Mcrip2 MAPK regulated corepressor interacting protein 2 in Mus musculus

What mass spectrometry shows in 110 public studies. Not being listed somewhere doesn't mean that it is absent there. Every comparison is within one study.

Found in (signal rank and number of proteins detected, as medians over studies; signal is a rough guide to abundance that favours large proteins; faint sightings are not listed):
- brown adipose tissue; rank 2100 of 6000 (5 studies, 1500 to 3100)
- right ventricle; rank 2500 of 4900 (3 studies, 2100 to 3100)
- intestinal crypts; rank 2400 of 4100 (1 study)
- morula; rank 2100 of 3300 (1 study)
- heart; rank 2600 of 4800 (14 studies, middle half 2200 to 3300)
- pancreatic cancer organoids; rank 2700 of 5100 (1 study)
- pancreatic epithelial cells; rank 2800 of 5400 (1 study)
- cardiac outflow tract; rank 3100 of 6200 (1 study)
- left ventricle; rank 2800 of 4900 (4 studies, 2600 to 3100)
- skeletal muscle; rank 3200 of 6600 (2 studies, 2700 to 3700)
- intestinal epithelial cells; rank 3400 of 7300 (1 study)
- left atrium; rank 2900 of 5300 (2 studies, 2200 to 3600)
- pancreas; rank 3600 of 7400 (2 studies, 3500 to 3600)
- kidney; rank 3400 of 6600 (11 studies, middle half 2500 to 4100)
- liver; rank 3200 of 5700 (35 studies, middle half 2700 to 3700)
- spinal cord stem cell cultures; rank 3800 of 7700 (1 study)
- stomach; rank 3800 of 7400 (2 studies, 3300 to 4300)
- adipose tissue; rank 3600 of 6500 (1 study)
- large intestine; rank 3900 of 7300 (1 study)
- intestine; rank 4100 of 8000 (1 study)
- pancreatic cancer cells; rank 3900 of 7100 (1 study)
- spleen; rank 4200 of 8300 (2 studies, 3300 to 5200)
- Ba/F3 cells; rank 3300 of 4900 (1 study)
- kidney tubules; rank 3700 of 6100 (2 studies, 3400 to 3900)
- small cell lung cancer cells; rank 3800 of 5700 (1 study)
- embryonic stem cells; rank 4100 of 6200 (2 studies, 3800 to 4400)
- BV-2 cells; rank 4200 of 6200 (3 studies, 3400 to 4200)
- immortalized bone marrow-derived macrophages; rank 4200 of 6300 (1 study)
- proximal colon; rank 4200 of 5900 (1 study)
- astrocytes; rank 4200 of 6100 (1 study)
- colon; rank 5400 of 9400 (2 studies)
- gonadal adipose tissue; rank 4400 of 6400 (1 study)
- T cells; rank 5100 of 7400 (1 study)

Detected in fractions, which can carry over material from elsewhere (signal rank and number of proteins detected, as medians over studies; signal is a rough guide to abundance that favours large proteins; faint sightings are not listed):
- RAW264.7 cells, phagosomes; rank 670 of 2800 (1 study)
- kidney, nuclear extract; rank 1800 of 7200 (1 study)

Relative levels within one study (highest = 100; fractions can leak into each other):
- BV-2 cells 100, microglia 8
- kidney 100, heart 93, large intestine 45, stomach 43, down to gonadal adipose tissue 30

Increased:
- 8-cell embryo vs 4-cell embryo — mouse oocytes and preimplantation embryos — quantified only in 8-cell (n=3)
- activated vs naive — primary B cells from mouse lymph nodes — quantified only in Activated control (n=3)
- FOXO inhibitor vs none, both under mTOR inhibitor for 5 days — single pre-implantation mouse embryos — 2.1x (n=4)
- Emc3 knockout vs floxed control — brown adipose tissue of mice — 2.3x (n=3)
- CD3/CD28 activation for 24 h vs non-stimulated, empty vector — primary CD4+ T cells from mice transduced with an empty vector — 2.7x (n=4)
- CD3/CD28 activation for 48 h vs non-stimulated, empty vector — primary CD4+ T cells from mice transduced with an empty vector — 3.4x (n=4)
- CD3/CD28 stimulation for 48 h vs not stimulated, Foxk1 knockout — CD8+ T cells from wild-type mice — 6x (n=4)
- CYLD-deficient vs wild-type, day 4 of reprogramming — mouse embryonic fibroblasts and early iPSC colonies during reprogramming with Yamanaka factors — 1.7x (n=3)
- LPS (6 h) vs untreated — immortalized mouse macrophages (wild type) — 9.2x (n=3)
- LPS (24 h) vs untreated — immortalized mouse macrophages (wild type) — 7.5x (n=3)
- wild-type Citrobacter rodentium infection vs uninfected — intestinal epithelial cells isolated from the colon of mice — 1.5x (n=2)
- young plasma sEV injection vs PBS injection — kidney of 21-month-old male C57BL/6J mice — 1.8x (n=4)
- 4 weeks vs 1 week of age — kidney of C57BL/6J mice — 1.7x (n=10)
- NPLC0393 vs no NPLC0393, both with CCl4 — liver of male C57BL/6 mice — 1.5x (n=3)
- hepatocyte Tsc1 knockout vs wild type — livers of adult female mice after 24 h fasting — 1.3x (n=4)
- p62 S351A knock-in vs p62 wild type, both with hepatocyte Atg7 knockout — cytoplasmic fraction of livers from 3-month-old C57BL/6 mice — 1.8x
- hepatocyte Atg7 knockout with p62 S351A vs control — cytoplasmic fraction of livers from 3-month-old C57BL/6 mice — 2.2x
- hepatocyte-specific Atg7 knockout vs control — cytoplasmic fraction of livers from 3-month-old C57BL/6 mice — 1.9x
- hepatocyte Atg7 knockout with p62 T352A vs control — cytoplasmic fraction of livers from 3-month-old C57BL/6 mice — 2x
- cold (5 °C) vs thermoneutral (30 °C), 3 weeks — subcutaneous white adipose tissue of male C57BL/6J mice — 5.1x (n=5)

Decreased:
- Myc knockout vs control — splenic follicular B cells from mice, sorted and activated in culture with anti-IgM and IL-4 for 24 h — quantified only in Control (n=3)
- quizartinib (24 h) vs untreated — mouse Ba/F3 cells expressing FLT3-ITD with the insertion in the juxtamembrane domain — 2.8x (n=4)
- mTOR inhibitor (2 days) vs normal E4.5 — single pre-implantation mouse embryos — 1.5x (n=5)
- mTOR inhibitor (5 days) vs normal E4.5 — single pre-implantation mouse embryos — 2.1x (n=4)
- Compound 27 Elovl1 inhibitor (5 days) vs vehicle — cytoplasmic fraction of bone marrow cells from INR leukemic mice co-cultured with bone marrow endothelial cells — 1.6x (n=3)
- 24 h starvation vs untreated — cultured Kras-driven mouse cancer cells (PMXS vector control line) — 1.4x (n=3)
- FOXK1 overexpression vs empty vector, both activated with CD3/CD28 for 48 h — primary CD4+ T cells from mice transduced with a Foxk1 vector vs primary CD4+ T cells from mice transduced with an empty vector — 1.5x (n=4)
- NMDA-induced chemical LTD vs untreated — primary cortical neurons cultured from E16.5 C57BL/6 mouse embryos — 3.8x (n=4)
- Ctu1 knockout vs control, both with 50 nM rapamycin — mouse EPP2 pancreatic cancer cells with doxycycline-induced Cas9 — 1.8x (n=5)
- Elp3 knockout vs control, both with 50 nM rapamycin — mouse EPP2 pancreatic cancer cells with doxycycline-induced Cas9 — 1.9x (n=5)
- 50 nM rapamycin (40 h) vs DMSO in Ctu1 knockout cells — mouse EPP2 pancreatic cancer cells with doxycycline-induced Cas9 — 2.3x (n=5)
- 50 nM rapamycin (40 h) vs DMSO in Elp3 knockout cells — mouse EPP2 pancreatic cancer cells with doxycycline-induced Cas9 — 2.4x (n=5)
- Ssbp1 knockout vs control — ultrapure mitochondria isolated from hearts of 17-week-old mice — 1.7x (n=5)
- 6-AN/Cys@ZIF-8 (24 h) vs untreated — mouse Hepa1-6 hepatoma cells — 1.8x (n=4)
- sepsis-associated acute kidney injury vs sepsis without kidney injury, both 24 h after LPS — kidney of adult male C57BL/6 mice — 1.5x (n=6)
- 450 mOsm/l medium vs 350 mOsm/l control, both at 37 °C — quiescent primary lung fibroblasts from mice, grown to confluence in culture — 1.6x (n=2)
- 32 °C vs 37 °C, both in 350 mOsm/l medium — quiescent primary lung fibroblasts from mice, grown to confluence in culture — 1.3x (n=2)
- cerulein-induced acute pancreatitis vs sham — pancreas of mice — 2.2x (n=6)
- 24 h 2D culture of primary hepatocytes vs whole liver — primary hepatocytes isolated from liver of adult male C57BL/6NTac mice and 2D-cultured vs liver of adult male C57BL/6NTac mice — 8.9x (n=8)
- treated vs untreated — proximal colon of mice — 1.8x (n=8)
- IFN-γ activation vs resting — phagosomes isolated from RAW264.7 mouse macrophages — 3.7x (n=3)
- Pkp2 conditional knockout vs control — right ventricle of mice — 1.6x (n=5)

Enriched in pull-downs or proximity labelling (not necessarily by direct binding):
- astrocyte TurboID pull-down vs tdTomato control pull-down, both LPS-injected — streptavidin pull-downs of biotinylated proteins from cortex of adult mice with astrocyte-specific AAV expression — quantified only in TurboID LPS (n=3)
- APEX2-CDK3 proximity labeling vs control AAV — biotin-phenol proximity-labeled streptavidin pull-downs from AAV-infected primary mouse cortical neurons — quantified only in APEX2-CDK3 (n=3)
- FLAG-Eif4a2 isoform 1 pull-down vs empty FLAG vector — anti-FLAG pull-downs from Eif4a2-knockout mouse embryonic stem cells — quantified only in Eif4a2 iso1 (n=3)
- altSFPQ pull-down vs empty vector, both under oxidative stress — co-immunoprecipitations from mouse N2A cells expressing HA-tagged human SFPQ variants or empty vector — 2.4x (n=4)
- NLS-truncated SFPQ pull-down vs empty vector, both under oxidative stress — co-immunoprecipitations from mouse N2A cells expressing HA-tagged human SFPQ variants or empty vector — 2.3x (n=4)

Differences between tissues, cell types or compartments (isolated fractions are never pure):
- distal vs proximal colon epithelium — Mus musculus — 3x lower (n=4)
- kidney vs liver, ZT4 — Mus musculus nuclear extract — 2.9x higher (n=3)
- kidney vs liver, ZT7 — Mus musculus nuclear extract — 4.2x higher (n=3)
- right atrium vs right ventricle — heart tissue of mice — 1.5x lower (n=3)

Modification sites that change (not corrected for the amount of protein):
- S82 phosphorylation (Q9CQB2): dexamethasone vs untreated, both unstimulated — mouse 3T3-L1 adipocytes differentiated in culture — 2.2x higher (n=4)
- S82 phosphorylation (Q9CQB2): Ybx1 shRNA knockdown vs non-targeting shRNA — mouse Ba/F3 pro-B cells expressing JAK2 V617F — 1.6x lower (n=4)
- S82 phosphorylation (Q9CQB2): enalapril and metoprolol vs saline, in sham-operated mice — left ventricle tissue of adult mice — 1.8x lower (n=6)